## Magnesium-dependent phosphatase 1 (TINF2), Macaca mulatta

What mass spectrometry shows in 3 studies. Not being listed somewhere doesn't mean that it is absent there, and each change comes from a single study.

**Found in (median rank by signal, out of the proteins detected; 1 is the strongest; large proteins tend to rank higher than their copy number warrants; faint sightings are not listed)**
• pituitary gland; #260 of 7200 (1 study)
• frontal pole; #290 of 6000 (1 study)
• superior temporal gyrus; #310 of 6000 (1 study)
• hypothalamus; #320 of 6100 (1 study)
• spleen; #350 of 6400 (1 study)
• thymus; #450 of 6800 (1 study)
• fallopian tube; #650 of 6400 (1 study)
• heart; #560 of 3300 (1 study)
• entorhinal cortex; #360 of 1300 (1 study)
• primary visual cortex; #380 of 1200 (1 study)
• hippocampus; #840 of 5800 (1 study)
• uterus; #850 of 4800 (1 study)
• dorsolateral prefrontal cortex; #420 of 1100 (1 study)
• thyroid gland; #1000 of 5000 (1 study)
• liver; #1200 of 4900 (1 study)
• carotid artery; #1100 of 4500 (1 study)
• stomach; #1500 of 6600 (1 study)
• adrenal gland; #1700 of 7100 (1 study)
• facial skin; #1200 of 3400 (1 study)
• duodenum; #1600 of 5900 (1 study)
• aortic arch; #1500 of 4800 (1 study)
• seminal plasma; #980 of 1600 (1 study)
• femoral artery; #1400 of 3500 (1 study)
• ileocecum; #1800 of 5300 (1 study)
• femoral vein; #1600 of 3300 (1 study)
• cecum; #2400 of 6500 (1 study)
• lung; #2600 of 6200 (1 study)
• supramarginal gyrus; #2700 of 6200 (1 study)
• kidney; #2700 of 5900 (1 study)
• skin of back; #2600 of 5300 (1 study)
• ovary; #2500 of 4400 (1 study)